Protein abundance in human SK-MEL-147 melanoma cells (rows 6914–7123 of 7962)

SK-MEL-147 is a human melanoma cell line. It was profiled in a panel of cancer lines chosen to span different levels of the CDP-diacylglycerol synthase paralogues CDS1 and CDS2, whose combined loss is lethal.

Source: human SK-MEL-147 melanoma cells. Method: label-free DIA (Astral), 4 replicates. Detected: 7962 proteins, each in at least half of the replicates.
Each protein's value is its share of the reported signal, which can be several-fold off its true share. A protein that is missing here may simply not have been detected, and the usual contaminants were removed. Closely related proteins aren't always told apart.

6914. Non-homologous end joining factor IFFO1 (IFFO1/IFFO2): 2.5 ppm
6915. Solute carrier family 35 member E1 (SLC35E1): 2.5 ppm
6916. Eukaryotic translation initiation factor 2-alpha kinase 3 (EIF2AK3): 2.5 ppm
6917. Protein CEBPZOS (CEBPZOS): 2.5 ppm
6918. PWWP domain-containing protein 2B (PWWP2B): 2.5 ppm
6919. Splicing regulator ARVCF (ARVCF): 2.5 ppm, found in 3 of 4
6920. E3 ubiquitin-protein ligase rififylin (RFFL): 2.5 ppm
6921. Calcium release-activated calcium channel protein 1 (ORAI1): 2.5 ppm
6922. Methylmalonic aciduria type A protein, mitochondrial (MMAA): 2.5 ppm, found in 3 of 4
6923. Solute carrier family 41 member 3 (SLC41A3): 2.5 ppm
6924. Cytosolic iron-sulfur assembly component 3 (CIAO3): 2.5 ppm
6925. Methenyltetrahydrofolate synthase domain-containing protein (MTHFSD): 2.5 ppm, found in 3 of 4
6926. Perilipin-2 (PLIN2): 2.5 ppm, found in 3 of 4
6927. Cell division control protein 6 homolog (CDC6): 2.5 ppm
6928. Kelch domain-containing protein 2 (KLHDC2): 2.5 ppm
6929. Glucose-fructose oxidoreductase domain-containing protein 2 (GFOD2): 2.5 ppm
6930. NEDD4 family-interacting protein 2 (NDFIP2): 2.5 ppm
6931. Structure-specific endonuclease subunit EME1 (EME1): 2.5 ppm
6932. GAS2-like protein 1 (GAS2L1): 2.5 ppm
6933. Regulator of G-protein signaling 20 (RGS20): 2.5 ppm
6934. Serine/threonine-protein kinase 35 (STK35): 2.4 ppm
6935. DNA repair protein RAD51 homolog 3 (RAD51C): 2.4 ppm, found in 3 of 4
6936. Glutamate-rich protein 1 (ERICH1): 2.4 ppm
6937. Protein GPR108 (GPR108): 2.4 ppm
6938. LIX1-like protein (LIX1L): 2.4 ppm, found in 2 of 4
6939. Diacylglycerol kinase delta (DGKD): 2.4 ppm, found in 3 of 4
6940. Mitogen-activated protein kinase 7 (MAPK7): 2.4 ppm
6941. Bone morphogenetic protein receptor type-2 (BMPR2): 2.4 ppm
6942. Ubiquitin-protein ligase E3B (UBE3B): 2.4 ppm
6943. Protein NDRG4 (NDRG4): 2.4 ppm
6944. Pre-B-cell leukemia transcription factor 2 (PBX2): 2.4 ppm
6945. Melanoma-associated antigen 9 (MAGEA9): 2.4 ppm, found in 3 of 4
6946. N-acetylgalactosamine-6-sulfatase (GALNS): 2.4 ppm
6947. Glutathione hydrolase 7 (GGT7): 2.4 ppm
6948. Mitogen-activated protein kinase kinase kinase 6 (MAP3K6): 2.4 ppm, found in 3 of 4
6949. Guanine nucleotide exchange protein SMCR8 (SMCR8): 2.4 ppm
6950. Zinc finger protein Rlf (RLF): 2.4 ppm
6951. TM2 domain-containing protein 1 (TM2D1): 2.4 ppm
6952. TBC1 domain family member 31 (TBC1D31): 2.4 ppm, found in 3 of 4
6953. Glutathione S-transferase 3, mitochondrial (MGST3): 2.4 ppm
6954. Antiviral innate immune response receptor RIG-I (RIGI): 2.4 ppm
6955. Dystrobrevin beta (DTNB): 2.4 ppm, found in 3 of 4
6956. TGF-beta-activated kinase 1 and MAP3K7-binding protein 3 (TAB3): 2.4 ppm
6957. N-lysine methyltransferase KMT5A (KMT5A): 2.4 ppm
6958. V-type proton ATPase subunit d 2 (ATP6V0D2): 2.4 ppm
6959. Mitochondrial inner membrane protein Mpv17 (MPV17): 2.4 ppm, found in 2 of 4
6960. Peroxisomal membrane protein 4 (PXMP4): 2.4 ppm
6961. Little elongation complex subunit 1 (ICE1): 2.4 ppm
6962. Intraflagellar transport protein 57 homolog (IFT57): 2.4 ppm, found in 3 of 4
6963. Telomeric repeat-binding factor 1 (TERF1): 2.4 ppm
6964. Histone-lysine N-methyltransferase, H3 lysine-79 specific (DOT1L): 2.4 ppm
6965. Ras association domain-containing protein 7 (RASSF7): 2.4 ppm
6966. Tetratricopeptide repeat protein 7B (TTC7B): 2.4 ppm
6967. 8-oxo-dGDP phosphatase NUDT18 (NUDT18): 2.4 ppm, found in 3 of 4
6968. Melanoma-derived growth regulatory protein (MIA): 2.4 ppm
6969. Centrosomal protein of 128 kDa (CEP128): 2.4 ppm, found in 3 of 4
6970. Spindlin-2A (SPIN2A/SPIN2B): 2.4 ppm
6971. Spermatogenesis-associated protein 31G1 (SPATA31G1): 2.4 ppm, found in 2 of 4
6972. N-acetylglucosamine-1-phosphotransferase subunit gamma (GNPTG): 2.3 ppm
6973. SPRY domain-containing protein 3 (SPRYD3): 2.3 ppm
6974. Diacylglycerol kinase eta (DGKH): 2.3 ppm
6975. Serine/threonine-protein kinase haspin (HASPIN): 2.3 ppm
6976. CREB-regulated transcription coactivator 3 (CRTC3): 2.3 ppm
6977. Transcriptional activator GLI3 (GLI3): 2.3 ppm
6978. Protocadherin alpha-8 (PCDHA8): 2.3 ppm
6979. TRAF-interacting protein with FHA domain-containing protein A (TIFA): 2.3 ppm, found in 2 of 4
6980. DENN domain-containing protein 5B (DENND5B): 2.3 ppm
6981. Trinucleotide repeat-containing gene 18 protein (TNRC18): 2.3 ppm
6982. Mastermind-like protein 3 (MAML3): 2.3 ppm, found in 2 of 4
6983. Kynurenine--oxoglutarate transaminase 1 (KYAT1): 2.3 ppm
6984. Nck-associated protein 5-like (NCKAP5L): 2.3 ppm
6985. BRCA1-associated RING domain protein 1 (BARD1): 2.3 ppm
6986. Zinc finger X-chromosomal protein (ZFX): 2.3 ppm, found in 3 of 4
6987. Centrosome-associated protein ALMS1 (ALMS1): 2.3 ppm
6988. DnaJ homolog subfamily C member 10 (DNAJC10): 2.3 ppm
6989. WD repeat domain phosphoinositide-interacting protein 1 (WIPI1): 2.3 ppm, found in 2 of 4
6990. Immediate early response 3-interacting protein 1 (IER3IP1): 2.3 ppm
6991. Protein FAM234B (FAM234B): 2.3 ppm
6992. Dehydrodolichyl diphosphate synthase complex subunit DHDDS (DHDDS): 2.3 ppm
6993. Beta-arrestin-1 (ARRB1): 2.3 ppm
6994. Endoplasmic reticulum aminopeptidase 1 (ERAP1): 2.3 ppm, found in 3 of 4
6995. Homeobox protein Hox-B4 (HOXB4): 2.3 ppm, found in 3 of 4
6996. Ephrin type-B receptor 4 (EPHB4): 2.3 ppm
6997. Afadin- and alpha-actinin-binding protein (SSX2IP): 2.3 ppm
6998. UBX domain-containing protein 8 (UBXN8): 2.3 ppm
6999. AP-4 complex accessory subunit Tepsin (TEPSIN): 2.3 ppm
7000. F-box only protein 4 (FBXO4): 2.3 ppm
7001. Ubiquitin carboxyl-terminal hydrolase 40 (USP40): 2.3 ppm
7002. Cilia- and flagella-associated protein 418 (CFAP418): 2.3 ppm, found in 2 of 4
7003. Tyrosine-protein kinase ABL2 (ABL2): 2.3 ppm
7004. Cx9C motif-containing protein 4 (CMC4): 2.3 ppm
7005. Single-strand DNA endonuclease ASTE1 (ASTE1): 2.3 ppm
7006. 5'-nucleotidase domain-containing protein 3 (NT5DC3): 2.3 ppm, found in 3 of 4
7007. Protein TALPID3 (KIAA0586): 2.3 ppm
7008. AN1-type zinc finger protein 3 (ZFAND3): 2.3 ppm
7009. POU domain, class 2, transcription factor 1 (POU2F1): 2.3 ppm
7010. ERC protein 2 (ERC2): 2.3 ppm, found in 2 of 4
7011. AMP deaminase 2 (AMPD2): 2.3 ppm
7012. Kelch-like protein 7 (KLHL7): 2.3 ppm
7013. Ribonuclease T2 (RNASET2): 2.3 ppm
7014. Inactive glycosyltransferase 25 family member 3 (CERCAM): 2.2 ppm, found in 3 of 4
7015. RAB6-interacting golgin (GORAB): 2.2 ppm
7016. Oxysterols receptor LXR-beta (NR1H2): 2.2 ppm
7017. RING finger and CHY zinc finger domain-containing protein 1 (RCHY1): 2.2 ppm
7018. Nuclear envelope phosphatase-regulatory subunit 1 (CNEP1R1): 2.2 ppm
7019. Zinc finger FYVE domain-containing protein 9 (ZFYVE9): 2.2 ppm
7020. Peroxisomal bifunctional enzyme (EHHADH): 2.2 ppm
7021. Claudin-12 (CLDN12): 2.2 ppm, found in 3 of 4
7022. tRNA (cytosine(38)-C(5))-methyltransferase (TRDMT1): 2.2 ppm
7023. Zinc finger protein ZFP2 (ZFP2): 2.2 ppm, found in 2 of 4
7024. E3 ubiquitin-protein ligase TRIM13 (TRIM13): 2.2 ppm
7025. 5-azacytidine-induced protein 2 (AZI2): 2.2 ppm
7026. Zinc fingers and homeoboxes protein 1 (ZHX1): 2.2 ppm
7027. Pleckstrin homology domain-containing family O member 1 (PLEKHO1): 2.2 ppm
7028. Transmembrane protein 14C (TMEM14C): 2.2 ppm
7029. Procollagen C-endopeptidase enhancer 1 (PCOLCE): 2.2 ppm
7030. AP-4 complex accessory subunit RUSC1 (RUSC1): 2.2 ppm
7031. Costars family protein ABRACL (ABRACL): 2.2 ppm
7032. Mitochondrial import receptor subunit TOM40B (TOMM40L): 2.2 ppm
7033. BRD4-interacting chromatin-remodeling complex-associated protein (BICRA): 2.2 ppm
7034. Angiomotin (AMOT): 2.2 ppm
7035. E3 ubiquitin-protein ligase RNF4 (RNF4): 2.2 ppm, found in 3 of 4
7036. GAS2-like protein 3 (GAS2L3): 2.2 ppm
7037. Transmembrane protein 87B (TMEM87B): 2.2 ppm, found in 3 of 4
7038. Interleukin-17 receptor A (IL17RA): 2.2 ppm
7039. Homeobox protein TGIF2 (TGIF2): 2.2 ppm, found in 2 of 4
7040. G1/S-specific cyclin-D3 (CCND3): 2.2 ppm
7041. Zinc transporter ZIP10 (SLC39A10): 2.2 ppm
7042. Rab GTPase-activating protein 1-like (RABGAP1L): 2.2 ppm
7043. Centromere protein T (CENPT): 2.2 ppm
7044. Uncharacterized protein C16orf96 (C16orf96): 2.2 ppm, found in 2 of 4
7045. 1-phosphatidylinositol 4,5-bisphosphate phosphodiesterase beta-1 (PLCB1): 2.1 ppm, found in 3 of 4
7046. Homeobox protein PKNOX1 (PKNOX1): 2.1 ppm
7047. DNA-binding protein RFX7 (RFX7): 2.1 ppm
7048. Intraflagellar transport protein 172 homolog (IFT172): 2.1 ppm
7049. Peroxisomal ATPase PEX1 (PEX1): 2.1 ppm, found in 3 of 4
7050. Inactive phospholipase C-like protein 2 (PLCL2): 2.1 ppm
7051. Protein spire homolog 1 (SPIRE1): 2.1 ppm
7052. GTP-binding protein 2 (GTPBP2): 2.1 ppm, found in 3 of 4
7053. LIM domain kinase 2 (LIMK2): 2.1 ppm, found in 3 of 4
7054. Aldehyde dehydrogenase family 3 member B1 (ALDH3B1): 2.1 ppm
7055. Nuclear receptor coactivator 4 (NCOA4): 2.1 ppm
7056. Zinc finger protein AEBP2 (AEBP2): 2.1 ppm
7057. Neuromodulin (GAP43): 2.1 ppm
7058. Protein ILRUN (ILRUN): 2.1 ppm
7059. Post-GPI attachment to proteins factor 6 (PGAP6): 2.1 ppm, found in 3 of 4
7060. Fibrillin-1 (FBN1): 2.1 ppm
7061. Molybdate-anion transporter (MFSD5): 2.1 ppm, found in 2 of 4
7062. Polycomb group RING finger protein 5 (PCGF5): 2.1 ppm
7063. Protein C3orf33 (C3orf33): 2.1 ppm, found in 3 of 4
7064. Cerebral cavernous malformations 2 protein (CCM2): 2.1 ppm, found in 3 of 4
7065. La-related protein 6 (LARP6): 2.1 ppm, found in 3 of 4
7066. Zinc finger MYM-type protein 1 (ZMYM1): 2.1 ppm
7067. Small integral membrane protein 8 (SMIM8): 2.1 ppm
7068. Tetratricopeptide repeat protein 12 (TTC12): 2.1 ppm
7069. Translocating chain-associated membrane protein 1 (TRAM1): 2.1 ppm
7070. Zinc finger HIT domain-containing protein 1 (ZNHIT1): 2.1 ppm, found in 2 of 4
7071. Protein spinster homolog 1 (SPNS1): 2.1 ppm
7072. Ubiquitin carboxyl-terminal hydrolase 37 (USP37): 2.1 ppm, found in 3 of 4
7073. Receptor tyrosine-protein kinase erbB-2 (ERBB2): 2.1 ppm
7074. BCL2/adenovirus E1B 19 kDa protein-interacting protein 3 (BNIP3): 2.1 ppm
7075. Small integral membrane protein 20 (SMIM20): 2.1 ppm
7076. Segment polarity protein dishevelled homolog DVL-1 (DVL1/DVL1P1): 2.1 ppm
7077. Protein kinase C eta type (PRKCH): 2.1 ppm, found in 2 of 4
7078. TRAF3-interacting protein 1 (TRAF3IP1): 2.1 ppm
7079. Rho GTPase-activating protein 45 (ARHGAP45): 2.1 ppm
7080. StAR-related lipid transfer protein 3 (STARD3): 2.1 ppm
7081. Fizzy-related protein homolog (FZR1): 2.1 ppm
7082. Hereditary hemochromatosis protein (HFE): 2.1 ppm, found in 3 of 4
7083. 1-phosphatidylinositol 4,5-bisphosphate phosphodiesterase beta-4 (PLCB4): 2.1 ppm
7084. AP-3 complex subunit sigma-2 (AP3S2): 2.1 ppm, found in 3 of 4
7085. DOMON domain-containing protein FRRS1L (FRRS1L): 2.1 ppm, found in 3 of 4
7086. F-box only protein 44 (FBXO44): 2.1 ppm, found in 3 of 4
7087. Amphiphysin (AMPH): 2.1 ppm, found in 2 of 4
7088. Protein PIGBOS1 (PIGBOS1): 2.1 ppm, found in 2 of 4
7089. Serine/threonine-protein kinase 17B (STK17B): 2.1 ppm
7090. Small integral membrane protein 7 (SMIM7): 2.1 ppm
7091. Sorbin and SH3 domain-containing protein 1 (SORBS1): 2.1 ppm, found in 3 of 4
7092. Kelch-like protein 21 (KLHL21): 2.1 ppm
7093. Frataxin, mitochondrial (FXN): 2 ppm, found in 3 of 4
7094. Tropomodulin-2 (TMOD2): 2 ppm
7095. Glucoside xylosyltransferase 2 (GXYLT2): 2 ppm, found in 2 of 4
7096. DENN domain-containing protein 3 (DENND3): 2 ppm
7097. RAB6A-GEF complex partner protein 2 (RGP1): 2 ppm, found in 3 of 4
7098. E3 ubiquitin-protein ligase RNF5 (RNF5): 2 ppm, found in 3 of 4
7099. NHL repeat-containing protein 3 (NHLRC3): 2 ppm
7100. Ankyrin repeat domain-containing protein 10 (ANKRD10): 2 ppm
7101. UPF0669 protein C6orf120 (C6orf120): 2 ppm
7102. Transcription factor E4F1 (E4F1): 2 ppm
7103. UMP-CMP kinase 2, mitochondrial (CMPK2): 2 ppm
7104. Protein-tyrosine sulfotransferase 2 (TPST2): 2 ppm
7105. Protein salvador homolog 1 (SAV1): 2 ppm
7106. Pentraxin-related protein PTX3 (PTX3): 2 ppm
7107. Tetraspanin-31 (TSPAN31): 2 ppm
7108. Zinc finger MIZ domain-containing protein 2 (ZMIZ2): 2 ppm
7109. Zinc finger and BTB domain-containing protein 43 (ZBTB43): 2 ppm
7110. Sestrin-2 (SESN2): 2 ppm, found in 3 of 4
7111. SMC5-SMC6 complex localization factor protein 2 (SLF2): 2 ppm
7112. Serine/threonine/tyrosine-interacting protein (STYX): 2 ppm
7113. Probable aminopeptidase NPEPL1 (NPEPL1): 2 ppm, found in 3 of 4
7114. Protein SCAI (SCAI): 2 ppm
7115. Cystatin-F (CST7): 2 ppm
7116. Disco-interacting protein 2 homolog C (DIP2C): 2 ppm
7117. Adenylate cyclase type 7 (ADCY7): 2 ppm, found in 2 of 4
7118. Epididymis-specific alpha-mannosidase (MAN2B2): 2 ppm, found in 3 of 4
7119. Peroxynitrite isomerase THAP4 (THAP4): 2 ppm
7120. Acyl-CoA:lysophosphatidylglycerol acyltransferase 1 (LPGAT1): 2 ppm, found in 3 of 4
7121. RNA polymerase II elongation factor ELL2 (ELL2): 2 ppm
7122. NF-kappa-B inhibitor epsilon (NFKBIE): 2 ppm, found in 3 of 4
7123. Ubinuclein-1 (UBN1): 2 ppm